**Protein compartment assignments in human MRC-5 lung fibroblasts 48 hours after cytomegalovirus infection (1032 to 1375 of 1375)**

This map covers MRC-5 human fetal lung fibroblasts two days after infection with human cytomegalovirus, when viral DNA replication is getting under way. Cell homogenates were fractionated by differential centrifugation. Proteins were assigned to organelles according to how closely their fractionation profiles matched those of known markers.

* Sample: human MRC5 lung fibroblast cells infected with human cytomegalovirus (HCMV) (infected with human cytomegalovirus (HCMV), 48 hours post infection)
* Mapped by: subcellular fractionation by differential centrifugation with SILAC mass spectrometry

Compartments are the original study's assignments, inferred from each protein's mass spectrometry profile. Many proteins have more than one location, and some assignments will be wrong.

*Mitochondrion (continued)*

| gene | accession | protein name | note |
| --- | --- | --- | --- |
| SLC25A24 | Q6NUK1 | Mitochondrial adenyl nucleotide antiporter SLC25A24 |  |
| SLC25A25 | Q6KCM7 | Mitochondrial adenyl nucleotide antiporter SLC25A25 |  |
| SLC25A3 | Q00325 | Solute carrier family 25 member 3 |  |
| SLC25A32 | Q9H2D1 | Solute carrier family 25 member 32 |  |
| SLC25A4 | P12235 | ADP/ATP translocase 1 |  |
| SLC25A5 | P05141 | ADP/ATP translocase 2 |  |
| SLC25A6 | P12236 | ADP/ATP translocase 3 |  |
| SLC30A9 | Q6PML9 | Proton-coupled zinc antiporter SLC30A9, mitochondrial |  |
| SLIRP | Q9GZT3 | SRA stem-loop-interacting RNA-binding protein, mitochondrial |  |
| SMC4 | Q9NTJ3 | Structural maintenance of chromosomes protein 4 | annotated in UniProt as nucleus and cytoplasm |
| SMIM12 | Q96EX1 | Small integral membrane protein 12 | annotated in UniProt as membrane |
| SMIM20 | Q8N5G0 | Small integral membrane protein 20 |  |
| SOD2 | P04179 | Superoxide dismutase [Mn], mitochondrial |  |
| SPG7 | Q9UQ90 | Mitochondrial inner membrane m-AAA protease component paraplegin |  |
| SPR | P35270 | Sepiapterin reductase | annotated in UniProt as cytoplasm |
| SSBP1 | Q04837 | Single-stranded DNA-binding protein, mitochondrial |  |
| STOML2 | Q9UJZ1 | Stomatin-like protein 2, mitochondrial |  |
| SUCLA2 | Q9P2R7 | Succinate--CoA ligase [ADP-forming] subunit beta, mitochondrial |  |
| SUCLG1 | P53597 | Succinate--CoA ligase [ADP/GDP-forming] subunit alpha, mitochondrial |  |
| SUCLG2 | Q96I99 | Succinate--CoA ligase [GDP-forming] subunit beta, mitochondrial |  |
| SUPV3L1 | Q8IYB8 | ATP-dependent RNA helicase SUPV3L1, mitochondrial |  |
| SYNJ2BP | P57105 | Synaptojanin-2-binding protein |  |
| TACO1 | Q9BSH4 | Translational activator of cytochrome c oxidase 1 |  |
| TAMM41 | Q96BW9 | Phosphatidate cytidylyltransferase, mitochondrial |  |
| TARS2 | Q9BW92 | Threonine--tRNA ligase, mitochondrial |  |
| TBRG4 | Q969Z0 | FAST kinase domain-containing protein 4 |  |
| TFAM | Q00059 | Transcription factor A, mitochondrial |  |
| TFB1M | Q8WVM0 | Dimethyladenosine transferase 1, mitochondrial |  |
| TFB2M | Q9H5Q4 | Dimethyladenosine transferase 2, mitochondrial |  |
| TIMM10 | P62072 | Mitochondrial import inner membrane translocase subunit Tim10 |  |
| TIMM13 | Q9Y5L4 | Mitochondrial import inner membrane translocase subunit Tim13 |  |
| TIMM17B | O60830 | Mitochondrial import inner membrane translocase subunit Tim17-B |  |
| TIMM21 | Q9BVV7 | Mitochondrial import inner membrane translocase subunit Tim21 |  |
| TIMM23B | Q5SRD1 | Mitochondrial import inner membrane translocase subunit Tim23B |  |
| TIMM29 | Q9BSF4 | Mitochondrial import inner membrane translocase subunit Tim29 |  |
| TIMM44 | O43615 | Mitochondrial import inner membrane translocase subunit TIM44 |  |
| TIMM50 | Q3ZCQ8 | Mitochondrial import inner membrane translocase subunit TIM50 |  |
| TIMM8B | Q9Y5J9 | Mitochondrial import inner membrane translocase subunit Tim8 B |  |
| TMEM65 | Q6PI78 | Transmembrane protein 65 |  |
| TMEM70 | Q9BUB7 | Transmembrane protein 70, mitochondrial |  |
| TOMM22 | Q9NS69 | Mitochondrial import receptor subunit TOM22 homolog |  |
| TOMM40 | O96008 | Mitochondrial import receptor subunit TOM40 homolog |  |
| TOMM70 | O94826 | Mitochondrial import receptor subunit TOM70 |  |
| TRAP1 | Q12931 | Heat shock protein 75 kDa, mitochondrial |  |
| TRMT10C | Q7L0Y3 | tRNA methyltransferase 10 homolog C |  |
| TRNT1 | Q96Q11 | CCA tRNA nucleotidyltransferase 1, mitochondrial |  |
| TSFM | P43897 | Elongation factor Ts, mitochondrial |  |
| TSPO | P30536 | Translocator protein |  |
| TST | Q16762 | Thiosulfate sulfurtransferase |  |
| TTC19 | Q6DKK2 | Tetratricopeptide repeat protein 19, mitochondrial |  |
| TUFM | P49411 | Elongation factor Tu, mitochondrial |  |
| TXN2 | Q99757 | Thioredoxin, mitochondrial |  |
| UQCC1 | Q9NVA1 | Ubiquinol-cytochrome c reductase complex assembly factor 1 |  |
| UQCC2 | Q9BRT2 | Ubiquinol-cytochrome c reductase complex assembly factor 2 |  |
| UQCRB | P14927 | Cytochrome b-c1 complex subunit 7 |  |
| UQCRQ | O14949 | Cytochrome b-c1 complex subunit 8 |  |
| VDAC2 | P45880 | Non-selective voltage-gated ion channel VDAC2 |  |
| VWA8 | A3KMH1 | von Willebrand factor A domain-containing protein 8 |  |
| WARS2 | Q9UGM6 | Tryptophan--tRNA ligase, mitochondrial |  |
| XPNPEP3 | Q9NQH7 | Xaa-Pro aminopeptidase 3 |  |
| YARS2 | Q9Y2Z4 | Tyrosine--tRNA ligase, mitochondrial |  |
| YBEY | P58557 | Endoribonuclease YbeY | annotated in UniProt as nucleus |
| YME1L1 | Q96TA2 | ATP-dependent zinc metalloprotease YME1L1 |  |

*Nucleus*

| symbol | accession | description | note |
| --- | --- | --- | --- |
| ABCE1 | P61221 | ATP-binding cassette sub-family E member 1 | annotated in UniProt as cytoplasm and mitochondrion |
| ABCF2 | Q9UG63 | ATP-binding cassette sub-family F member 2 |  |
| ABCF3 | Q9NUQ8 | ATP-binding cassette sub-family F member 3 |  |
| ACOT7 | O00154 | Cytosolic acyl coenzyme A thioester hydrolase | annotated in UniProt as cytoplasm and cytosol |
| ACP1 | P24666 | Low molecular weight phosphotyrosine protein phosphatase | annotated in UniProt as cytoplasm |
| ADAR | P55265 | Double-stranded RNA-specific adenosine deaminase |  |
| AIMP1 | Q12904 | Aminoacyl tRNA synthase complex-interacting multifunctional protein 1 |  |
| AKT1 | P31749 | RAC-alpha serine/threonine-protein kinase |  |
| AP3D1 | O14617 | AP-3 complex subunit delta-1 | annotated in UniProt as cytoplasm and Golgi |
| ARHGEF2 | Q92974 | Rho guanine nucleotide exchange factor 2 | annotated in UniProt as cytoplasm and cytoskeleton |
| ASCC3 | Q8N3C0 | Activating signal cointegrator 1 complex subunit 3 |  |
| BAG2 | O95816 | BAG family molecular chaperone regulator 2 |  |
| BUB3 | O43684 | Mitotic checkpoint protein BUB3 |  |
| CAD | P27708 | Multifunctional protein CAD |  |
| CDK4 | P11802 | Cyclin-dependent kinase 4 |  |
| CNIH4 | Q9P003 | Protein cornichon homolog 4 | annotated in UniProt as membrane and endoplasmic reticulum |
| CSNK2A2 | P19784 | Casein kinase II subunit alpha' |  |
| CTBP1 | Q13363 | C-terminal-binding protein 1 |  |
| DARS1 | P14868 | Aspartate--tRNA ligase, cytoplasmic | annotated in UniProt as cytoplasm and cytosol |
| DDX19B | Q9UMR2 | ATP-dependent RNA helicase DDX19B |  |
| DDX21 | Q9NR30 | Nucleolar RNA helicase 2 |  |
| DDX3X | O00571 | ATP-dependent RNA helicase DDX3X |  |
| DDX5 | P17844 | Probable ATP-dependent RNA helicase DDX5 |  |
| DDX6 | P26196 | Probable ATP-dependent RNA helicase DDX6 |  |
| DHX15 | O43143 | ATP-dependent RNA helicase DHX15 |  |
| DHX9 | Q08211 | ATP-dependent RNA helicase A |  |
| EEF1E1 | O43324 | Eukaryotic translation elongation factor 1 epsilon-1 |  |
| EIF2AK2 | P19525 | Interferon-induced, double-stranded RNA-activated protein kinase |  |
| EIF3E | P60228 | Eukaryotic translation initiation factor 3 subunit E |  |
| EIF3F | O00303 | Eukaryotic translation initiation factor 3 subunit F | annotated in UniProt as cytoplasm |
| EIF4A1 | P60842 | Eukaryotic initiation factor 4A-I | annotated in UniProt as cytoplasm and perinuclear region |
| EIF4A3 | P38919 | Eukaryotic initiation factor 4A-III |  |
| ELAVL1 | Q15717 | ELAV-like protein 1 |  |
| FLII | Q13045 | Protein flightless-1 homolog |  |
| GALE | Q14376 | UDP-glucose 4-epimerase |  |
| GEMIN5 | Q8TEQ6 | Gem-associated protein 5 |  |
| GMDS | O60547 | GDP-mannose 4,6 dehydratase |  |
| GTPBP4 | Q9BZE4 | GTP-binding protein 4 |  |
| GYG1 | P46976 | Glycogenin-1 |  |
| HDLBP | Q00341 | Vigilin |  |
| HLA-E | P13747 | HLA class I histocompatibility antigen, alpha chain E | annotated in UniProt as cell membrane and Golgi |
| HNRNPA0 | Q13151 | Heterogeneous nuclear ribonucleoprotein A0 |  |
| HNRNPA1 | P09651 | Heterogeneous nuclear ribonucleoprotein A1 |  |
| HNRNPA3 | P51991 | Heterogeneous nuclear ribonucleoprotein A3 |  |
| HNRNPD | Q14103 | Heterogeneous nuclear ribonucleoprotein D0 |  |
| HNRNPH2 | P55795 | Heterogeneous nuclear ribonucleoprotein H2 |  |
| HNRNPH3 | P31942 | Heterogeneous nuclear ribonucleoprotein H3 |  |
| HNRNPL | P14866 | Heterogeneous nuclear ribonucleoprotein L |  |
| HNRNPM | P52272 | Heterogeneous nuclear ribonucleoprotein M |  |
| HNRNPR | O43390 | Heterogeneous nuclear ribonucleoprotein R |  |
| HNRNPU | Q00839 | Heterogeneous nuclear ribonucleoprotein U |  |
| HNRNPUL2 | Q1KMD3 | Heterogeneous nuclear ribonucleoprotein U-like protein 2 |  |
| IARS1 | P41252 | Isoleucine--tRNA ligase, cytoplasmic | annotated in UniProt as cytoplasm and cytosol |
| MATR3 | P43243 | Matrin-3 |  |
| MCM7 | P33993 | DNA replication licensing factor MCM7 |  |
| MLF2 | Q15773 | Myeloid leukemia factor 2 |  |
| MTHFD1 | P11586 | C-1-tetrahydrofolate synthase, cytoplasmic | annotated in UniProt as cytoplasm |
| NME3 | Q13232 | Nucleoside diphosphate kinase 3 | annotated in UniProt as mitochondrion and cytoplasm |
| NONO | Q15233 | Non-POU domain-containing octamer-binding protein |  |
| NOP58 | Q9Y2X3 | Nucleolar protein 58 |  |
| NSUN2 | Q08J23 | RNA cytosine C(5)-methyltransferase NSUN2 |  |
| OASL | Q15646 | 2'-5'-oligoadenylate synthase-like protein |  |
| OXSR1 | O95747 | Serine/threonine-protein kinase OSR1 | annotated in UniProt as cytoplasm |
| PABPC1 | P11940 | Polyadenylate-binding protein 1 |  |
| PABPC4 | Q13310 | Polyadenylate-binding protein 4 | annotated in UniProt as cytoplasm |
| PMVK | Q15126 | Phosphomevalonate kinase | annotated in UniProt as cytoplasm and cytosol |
| PRKDC | P78527 | DNA-dependent protein kinase catalytic subunit |  |
| PRKRA | O75569 | Interferon-inducible double-stranded RNA-dependent protein kinase activator A | annotated in UniProt as cytoplasm and perinuclear region |
| PRPF19 | Q9UMS4 | Pre-mRNA-processing factor 19 |  |
| PRPF8 | Q6P2Q9 | Pre-mRNA-processing-splicing factor 8 |  |
| PSMD11 | O00231 | 26S proteasome non-ATPase regulatory subunit 11 |  |
| PSMD12 | O00232 | 26S proteasome non-ATPase regulatory subunit 12 |  |
| PSMD14 | O00487 | 26S proteasome non-ATPase regulatory subunit 14 |  |
| RALY | Q9UKM9 | RNA-binding protein Raly |  |
| RBM4 | Q9BWF3 | RNA-binding protein 4 |  |
| RFC5 | P40937 | Replication factor C subunit 5 |  |
| RNF213 | Q63HN8 | E3 ubiquitin-protein ligase RNF213 | annotated in UniProt as cytoplasm and cytosol |
| RPL10 | P27635 | Large ribosomal subunit protein uL16 | annotated in UniProt as cytoplasm |
| RPL13 | P26373 | Large ribosomal subunit protein eL13 | annotated in UniProt as cytoplasm |
| RPL14 | P50914 | Large ribosomal subunit protein eL14 | annotated in UniProt as cytoplasm |
| RPL18A | Q02543 | Large ribosomal subunit protein eL20 | annotated in UniProt as cytoplasm |
| RPL3 | P39023 | Large ribosomal subunit protein uL3 |  |
| RPL38 | P63173 | Large ribosomal subunit protein eL38 | annotated in UniProt as cytoplasm |
| RPS10 | P46783 | Small ribosomal subunit protein eS10 |  |
| RPS11 | P62280 | Small ribosomal subunit protein uS17 |  |
| RPS14 | P62263 | Small ribosomal subunit protein uS11 |  |
| RPS16 | P62249 | Small ribosomal subunit protein uS9 |  |
| RPS18 | P62269 | Small ribosomal subunit protein uS13 | annotated in UniProt as cytoplasm |
| RPS23 | P62266 | Small ribosomal subunit protein uS12 |  |
| RPS3 | P23396 | Small ribosomal subunit protein uS3 |  |
| RTRAF | Q9Y224 | RNA transcription, translation and transport factor protein |  |
| SCAF8 | Q9UPN6 | SR-related and CTD-associated factor 8 |  |
| SEC13 | P55735 | Protein SEC13 homolog |  |
| SFPQ | P23246 | Splicing factor, proline- and glutamine-rich |  |
| SND1 | Q7KZF4 | Staphylococcal nuclease domain-containing protein 1 |  |
| SNRPD3 | P62318 | Small nuclear ribonucleoprotein Sm D3 |  |
| SNU13 | P55769 | NHP2-like protein 1 |  |
| SORD | Q00796 | Sorbitol dehydrogenase | annotated in UniProt as mitochondrion and cell projection |
| SRRT | Q9BXP5 | Serrate RNA effector molecule homolog |  |
| SRSF6 | Q13247 | Serine/arginine-rich splicing factor 6 |  |
| STAT3 | P40763 | Signal transducer and activator of transcription 3 |  |
| STRAP | Q9Y3F4 | Serine-threonine kinase receptor-associated protein |  |
| TARDBP | Q13148 | TAR DNA-binding protein 43 |  |
| TBCD | Q9BTW9 | Tubulin-specific chaperone D | annotated in UniProt as cell junction and tight junction |
| TK1 | P04183 | Thymidine kinase, cytosolic | annotated in UniProt as cytoplasm |
| TRAPPC5 | Q8IUR0 | Trafficking protein particle complex subunit 5 | annotated in UniProt as Golgi and endoplasmic reticulum |
| TRIM28 | Q13263 | Transcription intermediary factor 1-beta |  |
| TRIP13 | Q15645 | Pachytene checkpoint protein 2 homolog |  |
| TUBG1 | P23258 | Tubulin gamma-1 chain | annotated in UniProt as cytoplasm and cytoskeleton |
| U2AF1 | Q01081 | Splicing factor U2AF 35 kDa subunit |  |
| UBR4 | Q5T4S7 | E3 ubiquitin-protein ligase UBR4 |  |
| UMPS | P11172 | Uridine 5'-monophosphate synthase |  |
| UNC45A | Q9H3U1 | Protein unc-45 homolog A |  |
| UPF1 | Q92900 | Regulator of nonsense transcripts 1 |  |
| USP18 | Q9UMW8 | Ubl carboxyl-terminal hydrolase 18 |  |
| USP47 | Q96K76 | Ubiquitin carboxyl-terminal hydrolase 47 | annotated in UniProt as cytoplasm |
| WASHC5 | Q12768 | WASH complex subunit 5 | annotated in UniProt as cytoplasm and cytosol |
| XRCC5 | P13010 | X-ray repair cross-complementing protein 5 |  |
| XRCC6 | P12956 | X-ray repair cross-complementing protein 6 |  |

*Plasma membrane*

| gene name | protein id | protein | note |
| --- | --- | --- | --- |
| ABCC1 | P33527 | Multidrug resistance-associated protein 1 |  |
| ADAM17 | P78536 | Disintegrin and metalloproteinase domain-containing protein 17 |  |
| ADGRE5 | P48960 | Adhesion G protein-coupled receptor E5 |  |
| ALCAM | Q13740 | CD166 antigen |  |
| ANPEP | P15144 | Aminopeptidase N |  |
| ARF6 | P62330 | ADP-ribosylation factor 6 |  |
| ATP12A | P54707 | Potassium-transporting ATPase alpha chain 2 |  |
| ATP1A1 | P05023 | Sodium/potassium-transporting ATPase subunit alpha-1 |  |
| ATP1B3 | P54709 | Sodium/potassium-transporting ATPase subunit beta-3 |  |
| ATP2B1 | P20020 | Plasma membrane calcium-transporting ATPase 1 |  |
| ATP2B4 | P23634 | Plasma membrane calcium-transporting ATPase 4 |  |
| ATP6V0A1 | Q93050 | V-type proton ATPase 116 kDa subunit a 1 | annotated in UniProt as cytoplasmic vesicle and clathrin-coated vesicle membrane |
| ATP6V0D1 | P61421 | V-type proton ATPase subunit d 1 |  |
| ATP6V1D | Q9Y5K8 | V-type proton ATPase subunit D |  |
| ATP6V1G1 | O75348 | V-type proton ATPase subunit G 1 |  |
| BCAM | P50895 | Basal cell adhesion molecule |  |
| BTN2A1 | Q7KYR7 | Butyrophilin subfamily 2 member A1 |  |
| CACNA2D1 | P54289 | Voltage-dependent calcium channel subunit alpha-2/delta-1 |  |
| CADM1 | Q9BY67 | Cell adhesion molecule 1 |  |
| CALHM5 | Q8N5C1 | Calcium homeostasis modulator protein 5 |  |
| CAPZA1 | P52907 | F-actin-capping protein subunit alpha-1 | annotated in UniProt as cytoplasm and cytoskeleton |
| CAV2 | P51636 | Caveolin-2 |  |
| CAVIN2 | O95810 | Caveolae-associated protein 2 | annotated in UniProt as cytoplasm and cytosol |
| CD109 | Q6YHK3 | CD109 antigen |  |
| CD151 | P48509 | CD151 antigen |  |
| CD276 | Q5ZPR3 | CD276 antigen |  |
| CD44 | P16070 | CD44 antigen |  |
| CD46 | P15529 | Membrane cofactor protein | annotated in UniProt as cytoplasmic vesicle and secretory vesicle |
| CD47 | Q08722 | Leukocyte surface antigen CD47 |  |
| CD55 | P08174 | Complement decay-accelerating factor |  |
| CD59 | P13987 | CD59 glycoprotein |  |
| CD63 | P08962 | CD63 antigen |  |
| CD81 | P60033 | CD81 antigen |  |
| CD9 | P21926 | CD9 antigen |  |
| CDCP1 | Q9H5V8 | CUB domain-containing protein 1 |  |
| COL8A1 | P27658 | Collagen alpha-1(VIII) chain |  |
| CORO1B | Q9BR76 | Coronin-1B | annotated in UniProt as cytoplasm and cytoskeleton |
| CSPG4 | Q6UVK1 | Chondroitin sulfate proteoglycan 4 |  |
| CTNNA1 | P35221 | Catenin alpha-1 |  |
| CTNNB1 | P35222 | Catenin beta-1 |  |
| CTNND1 | O60716 | Catenin delta-1 |  |
| DCUN1D3 | Q8IWE4 | DCN1-like protein 3 |  |
| DLG1 | Q12959 | Disks large homolog 1 |  |
| DPP4 | P27487 | Dipeptidyl peptidase 4 |  |
| DSG2 | Q14126 | Desmoglein-2 |  |
| EGFR | P00533 | Epidermal growth factor receptor |  |
| ENG | P17813 | Endoglin |  |
| EPHA2 | P29317 | Ephrin type-A receptor 2 |  |
| ERBIN | Q96RT1 | Erbin |  |
| FAM234A | Q9H0X4 | Protein FAM234A |  |
| FAP | Q12884 | Prolyl endopeptidase FAP |  |
| FARP1 | Q9Y4F1 | FERM, ARHGEF and pleckstrin domain-containing protein 1 |  |
| FAS | P25445 | Tumor necrosis factor receptor superfamily member 6 |  |
| FLNA | P21333 | Filamin-A | annotated in UniProt as cytoplasm and cell cortex |
| FLNB | O75369 | Filamin-B | annotated in UniProt as cytoplasm and cell cortex |
| FLOT1 | O75955 | Flotillin-1 |  |
| FLOT2 | Q14254 | Flotillin-2 |  |
| FTH1 | P02794 | Ferritin heavy chain | annotated in UniProt as cytoplasm and lysosome |
| GLIPR2 | Q9H4G4 | Golgi-associated plant pathogenesis-related protein 1 | annotated in UniProt as Golgi |
| GNA11 | P29992 | Guanine nucleotide-binding protein subunit alpha-11 |  |
| GNA13 | Q14344 | Guanine nucleotide-binding protein subunit alpha-13 |  |
| GNAI1 | P63096 | Guanine nucleotide-binding protein G(i) subunit alpha-1 |  |
| GNAI2 | P04899 | Guanine nucleotide-binding protein G(i) subunit alpha-2 |  |
| GNAI3 | P08754 | Guanine nucleotide-binding protein G(i) subunit alpha-3 |  |
| GNAQ | P50148 | Guanine nucleotide-binding protein G(q) subunit alpha |  |
| GNAS | P63092 | Guanine nucleotide-binding protein G(s) subunit alpha isoforms short |  |
| GNB1 | P62873 | Guanine nucleotide-binding protein G(I)/G(S)/G(T) subunit beta-1 |  |
| GNB2 | P62879 | Guanine nucleotide-binding protein G(I)/G(S)/G(T) subunit beta-2 |  |
| GNB4 | Q9HAV0 | Guanine nucleotide-binding protein subunit beta-4 |  |
| GNG12 | Q9UBI6 | Guanine nucleotide-binding protein G(I)/G(S)/G(O) subunit gamma-12 |  |
| GNG5 | P63218 | Guanine nucleotide-binding protein G(I)/G(S)/G(O) subunit gamma-5 |  |
| GOLGA7 | Q7Z5G4 | Golgin subfamily A member 7 | annotated in UniProt as Golgi |
| HLA-B | P01889 | HLA class I histocompatibility antigen, B alpha chain |  |
| ICAM1 | P05362 | Intercellular adhesion molecule 1 |  |
| IQGAP1 | P46940 | Ras GTPase-activating-like protein IQGAP1 |  |
| IQGAP2 | Q13576 | Ras GTPase-activating-like protein IQGAP2 |  |
| ITFG1 | Q8TB96 | T-cell immunomodulatory protein |  |
| ITGA1 | P56199 | Integrin alpha-1 |  |
| ITGA2 | P17301 | Integrin alpha-2 |  |
| ITGA3 | P26006 | Integrin alpha-3 |  |
| ITGA5 | P08648 | Integrin alpha-5 |  |
| ITGAV | P06756 | Integrin alpha-V |  |
| ITGB1 | P05556 | Integrin beta-1 |  |
| ITGB3 | P05106 | Integrin beta-3 |  |
| ITGB6 | P18564 | Integrin beta-6 |  |
| JUP | P14923 | Junction plakoglobin |  |
| KRAS | P01116 | GTPase KRas |  |
| LAMP1 | P11279 | Lysosome-associated membrane glycoprotein 1 |  |
| LAMP2 | P13473 | Lysosome-associated membrane glycoprotein 2 |  |
| LAMTOR2 | Q9Y2Q5 | Ragulator complex protein LAMTOR2 | annotated in UniProt as late endosome membrane and lysosome |
| LAMTOR3 | Q9UHA4 | Ragulator complex protein LAMTOR3 | annotated in UniProt as late endosome membrane |
| LGALS3 | P17931 | Galectin-3 |  |
| LGALS8 | O00214 | Galectin-8 | annotated in UniProt as cytoplasmic vesicle and cytoplasm |
| LIMS1 | P48059 | LIM and senescent cell antigen-like-containing domain protein 1 |  |
| LIN7C | Q9NUP9 | Protein lin-7 homolog C |  |
| LPAR1 | Q92633 | Lysophosphatidic acid receptor 1 |  |
| MCAM | P43121 | Cell surface glycoprotein MUC18 |  |
| MFGE8 | Q08431 | Lactadherin |  |
| MME | P08473 | Neprilysin |  |
| MPRIP | Q6WCQ1 | Myosin phosphatase Rho-interacting protein | annotated in UniProt as cytoplasm and cytoskeleton |
| MPZL1 | O95297 | Myelin protein zero-like protein 1 |  |
| MYO1B | O43795 | Unconventional myosin-Ib |  |
| MYO1C | O00159 | Unconventional myosin-Ic | annotated in UniProt as cytoplasm and nucleus |
| MYOF | Q9NZM1 | Myoferlin |  |
| NF2 | P35240 | Merlin | annotated in UniProt as cell projection and filopodium membrane |
| NHERF2 | Q15599 | Na(+)/H(+) exchange regulatory cofactor NHE-RF2 |  |
| NT5E | P21589 | 5'-nucleotidase |  |
| OCC1 | Q8TAD7 | Overexpressed in colon carcinoma 1 protein |  |
| PALM | O75781 | Paralemmin-1 |  |
| PALS2 | Q9NZW5 | Protein PALS2 |  |
| PANX1 | Q96RD7 | Pannexin-1 |  |
| PLAUR | Q03405 | Urokinase plasminogen activator surface receptor |  |
| PLPP1 | O14494 | Phospholipid phosphatase 1 |  |
| PLPP3 | O14495 | Phospholipid phosphatase 3 |  |
| PLSCR1 | O15162 | Phospholipid scramblase 1 |  |
| PRNP | P04156 | Major prion protein |  |
| PTK7 | Q13308 | Inactive tyrosine-protein kinase 7 |  |
| PVR | P15151 | Poliovirus receptor |  |
| RAB13 | P51153 | Ras-related protein Rab-13 |  |
| RAB1A | P62820 | Ras-related protein Rab-1A | annotated in UniProt as Golgi and endoplasmic reticulum |
| RAB1B | Q9H0U4 | Ras-related protein Rab-1B | annotated in UniProt as cytoplasm and membrane |
| RAB35 | Q15286 | Ras-related protein Rab-35 |  |
| RAC1 | P63000 | Ras-related C3 botulinum toxin substrate 1 |  |
| RALA | P11233 | Ras-related protein Ral-A |  |
| RALB | P11234 | Ras-related protein Ral-B |  |
| RAP1A | P62834 | Ras-related protein Rap-1A |  |
| RAP1B | P61224 | Ras-related protein Rap-1b |  |
| RAP2B | P61225 | Ras-related protein Rap-2b | annotated in UniProt as recycling endosome membrane |
| RECK | O95980 | Reversion-inducing cysteine-rich protein with Kazal motifs |  |
| RFTN1 | Q14699 | Raftlin |  |
| RGS19 | P49795 | Regulator of G-protein signaling 19 |  |
| RP2 | O75695 | Protein XRP2 |  |
| RPS19 | P39019 | Small ribosomal subunit protein eS19 | annotated in UniProt as cytoplasm and nucleus |
| RRAS | P10301 | Ras-related protein R-Ras |  |
| RRAS2 | P62070 | Ras-related protein R-Ras2 |  |
| SCARB1 | Q8WTV0 | Scavenger receptor class B member 1 |  |
| SEPTIN11 | Q9NVA2 | Septin-11 | annotated in UniProt as cytoplasm and cytoskeleton |
| SEPTIN7 | Q16181 | Septin-7 | annotated in UniProt as cytoplasm and chromosome |
| SERINC1 | Q9NRX5 | Serine incorporator 1 | annotated in UniProt as endoplasmic reticulum |
| SLC16A1 | P53985 | Monocarboxylate transporter 1 |  |
| SLC16A3 | O15427 | Monocarboxylate transporter 4 |  |
| SLC1A5 | Q15758 | Neutral amino acid transporter B(0) |  |
| SLC2A1 | P11166 | Solute carrier family 2, facilitated glucose transporter member 1 |  |
| SLC2A3 | P11169 | Solute carrier family 2, facilitated glucose transporter member 3 |  |
| SLC30A1 | Q9Y6M5 | Proton-coupled zinc antiporter SLC30A1 |  |
| SLC35F6 | Q8N357 | Solute carrier family 35 member F6 | annotated in UniProt as mitochondrion and lysosome |
| SLC3A2 | P08195 | Amino acid transporter heavy chain SLC3A2 |  |
| SLC4A2 | P04920 | Anion exchange protein 2 |  |
| SNAP23 | O00161 | Synaptosomal-associated protein 23 |  |
| STOM | P27105 | Stomatin |  |
| STX3 | Q13277 | Syntaxin-3 |  |
| STX4 | Q12846 | Syntaxin-4 |  |
| STXBP1 | P61764 | Syntaxin-binding protein 1 | annotated in UniProt as cytoplasm and cytosol |
| STXBP3 | O00186 | Syntaxin-binding protein 3 |  |
| THY1 | P04216 | Thy-1 membrane glycoprotein |  |
| TMBIM1 | Q969X1 | Protein lifeguard 3 |  |
| TMEM30A | Q9NV96 | Cell cycle control protein 50A |  |
| TNFRSF10D | Q9UBN6 | Tumor necrosis factor receptor superfamily member 10D |  |
| TPBG | Q13641 | Trophoblast glycoprotein |  |
| UTRN | P46939 | Utrophin |  |
| VAT1 | Q99536 | Synaptic vesicle membrane protein VAT-1 homolog | annotated in UniProt as cytoplasm and mitochondrion |
| YES1 | P07947 | Tyrosine-protein kinase Yes |  |